# Phospholipid species in human MDA-MB-231 breast cancer cells after 10 µM iron(III)-salophene complex 2

MDA-MB-231 triple-negative breast cancer cells were treated for 2 h with 10 µM of iron(III)-salophene complex 2 or with DMSO vehicle, and their PC and PE species were measured by targeted UPLC-MS/MS. The compound belongs to a family of iron(III) complexes that generate organic radicals from hydrogen peroxide and oxidise membrane polyunsaturated fatty acids, triggering ferroptosis.

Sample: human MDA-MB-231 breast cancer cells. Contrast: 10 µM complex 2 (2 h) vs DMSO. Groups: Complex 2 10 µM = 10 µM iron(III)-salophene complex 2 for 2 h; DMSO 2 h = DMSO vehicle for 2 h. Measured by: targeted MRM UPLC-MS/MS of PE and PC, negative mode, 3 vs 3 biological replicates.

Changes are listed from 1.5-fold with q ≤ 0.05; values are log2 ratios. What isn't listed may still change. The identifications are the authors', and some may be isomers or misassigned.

Of 77 compounds compared, 2 were higher and 6 lower in “Complex 2 10 µM” than in “DMSO 2 h”.

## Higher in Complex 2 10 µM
PE 16:0_18:0: +0.8, 3/3 agree, q=0.003; PE 16:0/16:0: +0.8, 3/3 agree, q=0.001.

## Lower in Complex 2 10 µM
PC 18:1_20:5: -1.0, 3/3 agree, q=0.001; PC 16:0_22:6: -1.0, 3/3 agree, q=0.001; PC 18:1_22:6: -0.8, 3/3 agree, q=0.001; PC 18:0_22:6: -0.8, 3/3 agree, q=0.001; PC 18:2_22:5: -0.7, 3/3 agree, q=0.01; PC 18:1_20:4: -0.6, 3/3 agree, q=0.02.

The falling species listed are PCs with highly unsaturated chains (20:5, 22:6, 22:5 and 20:4), while two fully saturated PEs rise. The shift toward saturated species is expected when the polyunsaturated fraction is consumed by peroxidation. Values are proportions within each phospholipid class, so these are relative shifts in composition, not necessarily changes in absolute amount.